Chlorocebus sabaeus NAGLU (N-acetyl-alpha-glucosaminidase)

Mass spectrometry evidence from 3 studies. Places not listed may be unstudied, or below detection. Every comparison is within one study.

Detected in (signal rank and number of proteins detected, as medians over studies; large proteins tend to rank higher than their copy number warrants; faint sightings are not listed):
Vero E6 cells (Chlorocebus sabaeus with Severe acute respiratory syndrome coronavirus 2) | rank 2700 of 4400 (1 study)
COS-7 cells | rank 3800 of 7900 (1 study)

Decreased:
Vero E6 African green monkey kidney cells | SARS-CoV-2 infection (24 h) vs mock | 1.4× (n=3)